Title: Liver amino acids and biogenic amines in 21-day-old versus 7-day-old C57BL/6 mice

Whole livers from C57BL/6J mice at weaning age (21 days) were compared with those of 7-day-old suckling pups. Amino acids and biogenic amines were quantified with a targeted tandem mass spectrometry kit. Weaning switches the diet from milk to solid chow and coincides with maturation of liver metabolism.

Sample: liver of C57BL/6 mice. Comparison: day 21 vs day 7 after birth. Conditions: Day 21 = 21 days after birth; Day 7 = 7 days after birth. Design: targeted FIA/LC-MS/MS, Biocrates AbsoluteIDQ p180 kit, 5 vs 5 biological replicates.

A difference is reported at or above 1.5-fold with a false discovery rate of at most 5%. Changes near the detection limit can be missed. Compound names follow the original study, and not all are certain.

Of 36 compounds compared, 1 was higher and 23 lower in “Day 21” than in “Day 7”.

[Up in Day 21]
• Serotonin  2.4×, 5/5 agree, q=0.01

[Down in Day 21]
• Glutamine  21×, 4/4 agree, q=0.01
• Spermidine  7.1×, 5/5 agree, q=0.01
• Citrulline  6.5×, 5/5 agree, q=0.0002
• Histamine  6.5×, 3/3 agree, q=0.01
• Carnosine  4.8×, 4/4 agree, q=0.005
• Glycine  4.5×, 5/5 agree, q=0.004
• Aspartic acid  4.4×, 5/5 agree, q=0.0004
• Proline  3.9×, 5/5 agree, q=0.01
• Threonine  3.8×, 5/5 agree, q=0.04
• Histidine  3.5×, 5/5 agree, q=0.005
• Lysine  3.4×, 5/5 agree, q=0.009
• Serine  3.3×, 5/5 agree, q=0.002
• trans-4-Hydroxyproline  3.1×, 4/5 agree, q=0.04
• Glutamic acid  3×, 5/5 agree, q=0.01
• Ornithine  3×, 5/5 agree, q=0.003
• ADMA  2.9×, 5/5 agree, q=0.01
• Valine  2.9×, 5/5 agree, q=0.006
• Isoleucine  2.8×, 5/5 agree, q=0.005
• Methionine sulfoxide  2.6×, 5/5 agree, q=0.01
• Taurine  2.5×, 4/4 agree, q=0.01
• Alanine  2.4×, 5/5 agree, q=0.01
• Tyrosine  2.3×, 5/5 agree, q=0.01
• Tryptophan  2.2×, 5/5 agree, q=0.01

Most amino acids, including citrulline, and several amines, including spermidine, histamine and carnosine, are lower at day 21, while serotonin rises. Glutamine shows a much deeper fall here than at later ages, so its size at this time point should be read with caution.